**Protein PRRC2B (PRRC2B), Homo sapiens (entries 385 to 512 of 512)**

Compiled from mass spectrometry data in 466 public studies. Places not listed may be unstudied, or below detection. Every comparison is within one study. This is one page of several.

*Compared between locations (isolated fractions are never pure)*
• human neural stem cells; nucleus vs cytosol: 2.6x lower (n=4)
• Homo sapiens; RKO cells vs iPSCs: 1.4x higher (n=3)

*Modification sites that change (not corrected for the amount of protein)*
• K528 acetylation (Q5JSZ5): human HAP1 cells; MS-275 (3 µM, 24 h) vs untreated: 1.4x higher (n=3)
• K528 acetylation (Q5JSZ5): human JJN3 multiple myeloma cells; KANSL2 knockout vs wild type: 1.6x higher (n=4)
• S1132 phosphorylation (Q5JSZ5): human HaCaT cells; 10% serum (10 min) vs untreated: 8.3x higher (n=4)
• S1132 phosphorylation (Q5JSZ5): human foreskin fibroblast HFF-1 cells; monkeypox virus infection (12 h) vs mock: 1.6x higher (n=5)
• S1132 phosphorylation (Q5JSZ5): human foreskin fibroblast HFF-1 cells; monkeypox virus infection (24 h) vs mock: 2x higher (n=5)
• S1132 phosphorylation (Q5JSZ5): human OVCAR5 ovarian cancer cells; cisplatin for 24 h vs untreated, V5-CT45 cells: 1.9x higher (n=4)
• S1132 phosphorylation (Q5JSZ5): human SW-480 colorectal adenocarcinoma cells; LB-100 (4 µM, 12 h) vs untreated: 2.4x higher (n=4)
• S1132 and/or S1136 and/or S1139 phosphorylation (Q5JSZ5): human retinal pigment epithelial cells; USP7 inhibitor (4 h) vs untreated: 1.5x higher (n=2)
• S1132 and/or S1136 and/or S1139 phosphorylation (Q5JSZ5): human retinal pigment epithelial cells; okadaic acid vs untreated: 1.6x higher (n=3)
• S1136 phosphorylation (Q5JSZ5): human NCI-H358 lung cancer cells; MRTX1257 (24 h) vs DMSO: 1.8x higher (n=4)
• S1136 phosphorylation (Q5JSZ5): human foreskin fibroblast HFF-1 cells; monkeypox virus infection (24 h) vs mock: 1.7x lower (n=5)
• S1136 phosphorylation (Q5JSZ5): human SH-SY5Y neuroblastoma cells, serum-starved for 4 h; IGF-1 (10 nM, 15 min) vs unstimulated: 1.7x lower (n=6)
• S1139 phosphorylation (Q5JSZ5): human foreskin fibroblast HFF-1 cells; monkeypox virus infection (12 h) vs mock: 4.7x lower (n=5)
• S1139 phosphorylation (Q5JSZ5): human OVCAR5 ovarian cancer cells; cisplatin for 24 h vs untreated, V5-CT45 cells: 1.9x higher (n=4)
• S1139 phosphorylation (Q5JSZ5): human SH-SY5Y neuroblastoma cells, serum-starved for 4 h; insulin (10 nM, 15 min) vs unstimulated: 1.8x lower (n=5)
• S1139 phosphorylation (Q5JSZ5): human SH-SY5Y neuroblastoma cells, serum-starved for 4 h; IGF-1 (10 nM, 15 min) vs unstimulated: 1.7x lower (n=6)
• S1139 phosphorylation (Q5JSZ5): human SH-SY5Y neuroblastoma cells, serum-starved for 4 h; 1Ins analog (10 nM, 15 min) vs unstimulated: 2.1x lower (n=6)
• S1153 phosphorylation (Q5JSZ5): human BL-2 Burkitt lymphoma cells; 30 min anti-IgM stimulation vs unstimulated, both with DMSO solvent: 2.1x higher (n=2)
• S1153 phosphorylation (Q5JSZ5): human BT-474 cells; 10% serum (10 min) vs untreated: 1.8x higher (n=4)
• S1153 phosphorylation (Q5JSZ5): human cardiac myocytes (HCM) in culture; 10% serum (10 min) vs untreated: 2.7x higher (n=4)
• S1153 phosphorylation (Q5JSZ5): human DLD-1 cells; 10% serum (10 min) vs untreated: 6x higher (n=4)
• S1153 phosphorylation (Q5JSZ5): human HaCaT cells; 10% serum (10 min) vs untreated: 27x higher (n=4)
• S1153 phosphorylation (Q5JSZ5): human ML-1 cells; 10% serum (10 min) vs untreated: 2.5x higher (n=4)
• S1185 phosphorylation (Q5JSZ5): human A549 cells; HBSS starvation (1 h) vs fed DMEM: 3x higher (n=6)
• S1185 phosphorylation (Q5JSZ5): human HaCaT cells; 10% serum (10 min) vs untreated: 2.2x lower (n=4)
• S1185 phosphorylation (Q5JSZ5): human MIA PaCa-2 pancreatic cancer cells; MRTX1257 (24 h) vs DMSO: 1.6x higher (n=4)
• S1185 phosphorylation (Q5JSZ5): human OVCAR5 ovarian cancer cells; cisplatin for 24 h vs untreated, V5 control cells: 1.7x higher (n=4)
• S1185 phosphorylation (Q5JSZ5): human PC3 prostate cancer cells; 10 µM KBU2046 (4 h) vs vehicle: 1.8x higher (n=3)
• S1185 phosphorylation (Q5JSZ5): human retinal pigment epithelial cells; USP7 inhibitor (2 h) vs untreated: 1.6x lower (n=3)
• S1185 phosphorylation (Q5JSZ5): human retinal pigment epithelial cells; okadaic acid vs untreated: 1.4x higher (n=3)
• S1185 phosphorylation (Q5JSZ5): human SW-480 colorectal adenocarcinoma cells; LB-100 (4 µM, 12 h) vs untreated: 1.9x higher (n=4)
• S120 phosphorylation (Q5JSZ5): human OVCAR5 ovarian cancer cells; cisplatin for 24 h vs untreated, V5-CT45 cells: quantified only in CT45 untreated (n=4)
• S1224 phosphorylation (Q5JSZ5): human cardiac myocytes (HCM) in culture; 10% serum (10 min) vs untreated: 12x higher (n=4)
• S1224 phosphorylation (Q5JSZ5): human DLD-1 cells; 10% serum (10 min) vs untreated: 1.9x higher (n=4)
• S1224 phosphorylation (Q5JSZ5): human ML-1 cells; 10% serum (10 min) vs untreated: 3.3x higher (n=4)
• S1224 phosphorylation (Q5JSZ5): human SW-480 colorectal adenocarcinoma cells; LB-100 (4 µM, 12 h) vs untreated: 2.8x higher (n=4)
• S130 phosphorylation (Q5JSZ5): human PANC-1 pancreatic carcinoma cells; vvDD-IL2 vaccinia virus infection vs mock: 1.9x higher (n=4)
• S1322 phosphorylation (Q5JSZ5): human ML-1 cells; 10% serum (10 min) vs untreated: 10x higher (n=4)
• S1395 phosphorylation (Q5JSZ5): human 59M ovarian cancer cells; CT45 siRNA vs control siRNA, untreated: 2.4x lower (n=4)
• S1395 phosphorylation (Q5JSZ5): human OVCAR5 ovarian cancer cells; cisplatin for 24 h vs untreated, V5-CT45 cells: 1.7x higher (n=4)
• S1422 phosphorylation (Q5JSZ5): human cardiac myocytes (HCM) in culture; 10% serum (10 min) vs untreated: 2.8x higher (n=4)
• S1422 phosphorylation (Q5JSZ5): human ML-1 cells; 10% serum (10 min) vs untreated: 4.1x higher (n=4)
• S143 phosphorylation (Q5JSZ5): human PANC-1 pancreatic carcinoma cells; vvDD-IL2 vaccinia virus infection vs mock: 2.3x higher (n=4)
• S1453 phosphorylation (Q5JSZ5): human MIA PaCa-2 pancreatic cancer cells; MRTX1257 (24 h) vs DMSO: 1.7x lower (n=4)
• S1470 phosphorylation (Q5JSZ5): human HMEC-1 microvascular endothelial cells; calcium ionophore-derived EVs (30 min) vs PBS: 2.1x lower (n=3)
• S1489 phosphorylation (Q5JSZ5): human DLD-1 cells; 10% serum (10 min) vs untreated: 51x lower (n=4)
• S1489 phosphorylation (Q5JSZ5): human ML-1 cells; 10% serum (10 min) vs untreated: 62x lower (n=4)
• S166 phosphorylation (Q5JSZ5): human DLD-1 cells; 10% serum (10 min) vs untreated: 5.3x higher (n=4)
• S166 phosphorylation (Q5JSZ5): human HaCaT cells; 10% serum (10 min) vs untreated: 13x higher (n=4)
• S166 phosphorylation (Q5JSZ5): human HepG2 cells; 10% serum (10 min) vs untreated: 4x higher (n=4)
• S166 phosphorylation (Q5JSZ5): human ML-1 cells; 10% serum (10 min) vs untreated: 3.1x higher (n=4)
• S166 phosphorylation (Q5JSZ5): human RPE-1 retinal pigment epithelial cells; kinase-dead DYRK1A(K188R)-SFB vs wild-type DYRK1A-SFB overexpression: 1.5x higher (n=4)
• S166 phosphorylation (Q5JSZ5): human WM239a melanoma cells stably expressing BRAF V600E; trametinib (1 µM, 2 h) vs DMSO: 6.6x lower (n=4)
• S168 phosphorylation (Q5JSZ5): human pancreatic ductal adenocarcinoma cells; copanlisib (24 h) vs vehicle control (24 h): 2.2x lower (n=3)
• S168 phosphorylation (Q5JSZ5): human pancreatic ductal adenocarcinoma cells; copanlisib plus subasumstat (24 h) vs vehicle control (24 h): 2.2x lower (n=3)
• S168 phosphorylation (Q5JSZ5): human retinal pigment epithelial cells; USP7 inhibitor (2 h) vs untreated: 1.9x higher (n=3)
• S168 phosphorylation (Q5JSZ5): human retinal pigment epithelial cells; USP7 inhibitor (4 h) vs untreated: 3.1x higher (n=2)
• S168 phosphorylation (Q5JSZ5): human RPE-1 retinal pigment epithelial cells; DYRK1A(WT)-SFB overexpression vs parental: 1.4x higher (n=4)
• S1690 phosphorylation (Q5JSZ5): human RPE-1 retinal pigment epithelial cells; DYRK1A(WT)-SFB overexpression vs parental: 2.5x higher (n=4)
• S1690 phosphorylation (Q5JSZ5): human RPE-1 retinal pigment epithelial cells; kinase-dead DYRK1A(K188R)-SFB vs wild-type DYRK1A-SFB overexpression: 2.5x lower (n=4)
• S1731 phosphorylation (Q5JSZ5): human PANC-1 pancreatic carcinoma cells; vvDD-IL2 vaccinia virus infection vs mock: 2.2x higher (n=4)
• S1754 phosphorylation (Q5JSZ5): human BL-2 Burkitt lymphoma cells; 30 min anti-IgM stimulation vs unstimulated, both with DMSO solvent: 4.9x higher (n=2)
• S1843 phosphorylation (Q5JSZ5): human BL-2 Burkitt lymphoma cells; 30 min anti-IgM stimulation vs unstimulated, both with DMSO solvent: 2.1x lower (n=2)
• S1843 phosphorylation (Q5JSZ5): human DLD-1 cells; 10% serum (10 min) vs untreated: 1.6x lower (n=4)
• S1843 phosphorylation (Q5JSZ5): human HaCaT cells; 10% serum (10 min) vs untreated: 2.3x lower (n=4)
• S1843 phosphorylation (Q5JSZ5): human ML-1 cells; 10% serum (10 min) vs untreated: 5.3x lower (n=4)
• S194 phosphorylation (Q5JSZ5): human HaCaT cells; 10% serum (10 min) vs untreated: 9.2x higher (n=4)
• S222 phosphorylation (Q5JSZ5): human HaCaT cells; 10% serum (10 min) vs untreated: 16x lower (n=4)
• S226 phosphorylation (Q5JSZ5): human BT20 breast cancer cells; FGF7 (8 min) vs untreated: 4.9x lower (n=2)
• S226 phosphorylation (Q5JSZ5): human OVCAR5 ovarian cancer cells; cisplatin for 24 h vs untreated, V5 control cells: 2.2x lower (n=4)
• S226 phosphorylation (Q5JSZ5): human RPE1 epithelial cells; DYRK1B-SFB overexpression (doxycycline, 36 h) vs DYRK1B control line: 1.5x higher (n=2)
• S226 phosphorylation (Q5JSZ5): human RPE-1 retinal pigment epithelial cells; DYRK1A(WT)-SFB overexpression vs parental: 1.8x higher (n=4)
• S226 phosphorylation (Q5JSZ5): human RPE-1 retinal pigment epithelial cells; kinase-dead DYRK1A(K188R)-SFB vs wild-type DYRK1A-SFB overexpression: 1.5x lower (n=4)
• S226 phosphorylation (Q5JSZ5): human WM239a melanoma cells stably expressing BRAF V600E; trametinib (1 µM, 2 h) vs DMSO: 95x lower (n=4)
• S288 phosphorylation (Q5JSZ5): human BT-474 cells; 10% serum (10 min) vs untreated: 1.9x lower (n=4)
• S388 phosphorylation (Q5JSZ5): human retinal pigment epithelial cells; okadaic acid vs untreated: 1.4x lower (n=3)
• S388 phosphorylation (Q5JSZ5): human RPE1 epithelial cells; DYRK1B-SFB overexpression (doxycycline, 36 h) vs DYRK1B control line: 1.4x lower (n=2)
• S406 phosphorylation (Q5JSZ5): human BL-2 Burkitt lymphoma cells; 30 min anti-IgM stimulation vs unstimulated, both with DMSO solvent: 2.4x higher (n=2)
• S416 phosphorylation (Q5JSZ5): human DLD-1 cells; 10% serum (10 min) vs untreated: 2x higher (n=4)
• S416 phosphorylation (Q5JSZ5): human HaCaT cells; 10% serum (10 min) vs untreated: 3.2x higher (n=4)
• S416 phosphorylation (Q5JSZ5): human ML-1 cells; 10% serum (10 min) vs untreated: 1.8x higher (n=4)
• S416 phosphorylation (Q5JSZ5): human RPE1 epithelial cells; DYRK1B-SFB overexpression (doxycycline, 36 h) vs DYRK1B control line: 1.8x higher (n=2)
• S480 phosphorylation (Q5JSZ5): human BE(2)-C MYCN-amplified neuroblastoma cells; MitoQ vs untreated: 4.5x lower (n=3)
• S480 phosphorylation (Q5JSZ5): human BE(2)-C MYCN-amplified neuroblastoma cells; vincristine vs untreated: 2.5x lower (n=3)
• S480 phosphorylation (Q5JSZ5): human OVCAR-8 ovarian cancer cells; brigatinib (2.5 µM, 24 h) vs untreated: 1.6x lower (n=3)
• S480 phosphorylation (Q5JSZ5): differentiated human SGBS adipocytes at day 12; 2 µM rosiglitazone vs solvent control: 1.6x higher (n=4)
• S556 phosphorylation (Q5JSZ5): human 5637 bladder cancer cells; hypoxia and glucose deprivation vs normoxia and glucose-replete: 3x lower (n=3)
• S556 phosphorylation (Q5JSZ5): human BL-2 Burkitt lymphoma cells; 30 min anti-IgM stimulation vs unstimulated, both with DMSO solvent: 1.5x higher (n=2)
• S556 phosphorylation (Q5JSZ5): human DLD-1 cells; 10% serum (10 min) vs untreated: 1.6x higher (n=4)
• S556 phosphorylation (Q5JSZ5): human Jurkat T cells; activation for 6 h vs unstimulated: 1.9x higher (n=3)
• S556 phosphorylation (Q5JSZ5): human Jurkat T cells; activation for 18 h vs unstimulated: 1.5x higher (n=3)
• S556 phosphorylation (Q5JSZ5): human MIA PaCa-2 pancreatic cancer cells; MRTX1257 (24 h) vs DMSO: 1.4x lower (n=4)
• S556 phosphorylation (Q5JSZ5): human PANC-1 pancreatic carcinoma cells; vvDD-IL2 vaccinia virus infection vs mock: 1.4x lower (n=4)
• S556 phosphorylation (Q5JSZ5): human pancreatic ductal adenocarcinoma cells; copanlisib plus subasumstat (24 h) vs vehicle control (24 h): 1.6x lower (n=3)
• S556 phosphorylation (Q5JSZ5): human SW-480 colorectal adenocarcinoma cells; LB-100 (4 µM, 12 h) vs untreated: 1.7x lower (n=4)
• S558 phosphorylation (Q5JSZ5): differentiated human SGBS adipocytes at day 12 vs human SGBS preadipocytes; differentiated adipocytes (solvent) vs preadipocytes: 6.2x lower (n=4)
• S563 phosphorylation (Q5JSZ5): human A549-ACE2 cells; SARS-CoV-2 infection (24 h) vs mock: 1.8x higher (n=3)
• S563 phosphorylation (Q5JSZ5): human PANC-1 pancreatic carcinoma cells; vvDD-IL2 vaccinia virus infection vs mock: 1.4x higher (n=4)
• S563 phosphorylation (Q5JSZ5): human pancreatic ductal adenocarcinoma cells; copanlisib plus subasumstat (24 h) vs vehicle control (24 h): 1.9x lower (n=3)
• S563 phosphorylation (Q5JSZ5): human U251 glioblastoma cells; 10 µM ALGERNON (72 h) vs untreated: 1.7x higher (n=4)
• S595 phosphorylation (Q5JSZ5): human BL-2 Burkitt lymphoma cells; 30 min anti-IgM stimulation vs unstimulated, both with DMSO solvent: 1.5x higher (n=2)
• S613 phosphorylation (Q5JSZ5): human 5637 bladder cancer cells; hypoxia and glucose deprivation vs normoxia and glucose-replete: 2.5x lower (n=3)
• S613 phosphorylation (Q5JSZ5): human 59M ovarian cancer cells; CT45 siRNA vs control siRNA, untreated: 2x lower (n=4)
• S613 phosphorylation (Q5JSZ5): human DLD-1 cells; 10% serum (10 min) vs untreated: 2.3x lower (n=4)
• S613 phosphorylation (Q5JSZ5): human HCT116 cells; Salmonella infection (30 min) vs uninfected: 1.7x lower (n=3)
• S613 phosphorylation (Q5JSZ5): human PANC-1 pancreatic carcinoma cells; vvDD-IL2 vaccinia virus infection vs mock: 1.7x lower (n=4)
• S613 phosphorylation (Q5JSZ5): human RPE1 epithelial cells; DYRK1B-SFB overexpression (doxycycline, 36 h) vs DYRK1B control line: 1.3x higher (n=2)
• S613 phosphorylation (Q5JSZ5): differentiated human SGBS adipocytes at day 12; 2 µM rosiglitazone vs solvent control: 2.2x higher (n=4)
• S613 phosphorylation (Q5JSZ5): differentiated human SGBS adipocytes at day 12 vs human SGBS preadipocytes; differentiated adipocytes (solvent) vs preadipocytes: 1.8x lower (n=4)
• S740 phosphorylation (Q5JSZ5): human WM239a melanoma cells stably expressing BRAF V600E; trametinib (1 µM, 2 h) vs DMSO: 21x higher (n=4)
• S745 phosphorylation (Q5JSZ5): human BL-2 Burkitt lymphoma cells; 30 min anti-IgM stimulation vs unstimulated, both with DMSO solvent: 1.3x higher (n=2)
• S745 phosphorylation (Q5JSZ5): human RPE-1 retinal pigment epithelial cells; kinase-dead DYRK1A(K188R)-SFB vs wild-type DYRK1A-SFB overexpression: 1.4x higher (n=4)
• S853 phosphorylation (Q5JSZ5): human cardiac myocytes (HCM) in culture; 10% serum (10 min) vs untreated: 2x lower (n=4)
• S853 phosphorylation (Q5JSZ5): human SW-480 colorectal adenocarcinoma cells; LB-100 (4 µM, 12 h) vs untreated: 1.8x lower (n=4)
• S914 phosphorylation (Q5JSZ5): human cardiac myocytes (HCM) in culture; 10% serum (10 min) vs untreated: 15x lower (n=4)
• S939 phosphorylation (Q5JSZ5): human SW-480 colorectal adenocarcinoma cells; LB-100 (4 µM, 12 h) vs untreated: 6x higher (n=4)
• T1452 phosphorylation (Q5JSZ5): human BT-474 cells; 10% serum (10 min) vs untreated: 2.8x lower (n=4)
• T1463 phosphorylation (Q5JSZ5): human BL-2 Burkitt lymphoma cells; 30 min anti-IgM stimulation vs unstimulated, both with DMSO solvent: 2.3x lower (n=2)
• Y1100 phosphorylation (Q5JSZ5): human BL-2 Burkitt lymphoma cells; 30 min anti-IgM stimulation vs unstimulated, both with DMSO solvent: 2.2x higher (n=2)
• Y1141 tyrosine phosphorylation (Q5JSZ5): human DOHH2 B-cell lymphoma cells; CSK inhibitor (15 min) vs DMSO: 1.9x lower (n=3)
• Y1141 tyrosine phosphorylation (Q5JSZ5): human DOHH2 B-cell lymphoma cells; CSK inhibitor (120 min) vs DMSO: 5.6x lower (n=3)
• Y1141 tyrosine phosphorylation (Q5JSZ5): human TMD8 B-cell lymphoma cells expressing analog-sensitive CSK-T266G; 3-IB-PP1 (120 min) vs DMSO: 1.6x higher (n=2)
• Y1491 phosphorylation (Q5JSZ5): human HaCaT cells; 10% serum (10 min) vs untreated: 16x lower (n=4)
• Y1491 phosphorylation (Q5JSZ5): human ML-1 cells; 10% serum (10 min) vs untreated: 670x higher (n=4)
• Y1693 tyrosine phosphorylation (Q5JSZ5): human TMD8 B-cell lymphoma cells expressing analog-sensitive CSK-T266G; 3-IB-PP1 (15 min) vs DMSO: 1.7x higher (n=2)
• Y2157 phosphorylation (Q5JSZ5): human DLD-1 cells; 10% serum (10 min) vs untreated: 2.4x higher (n=4)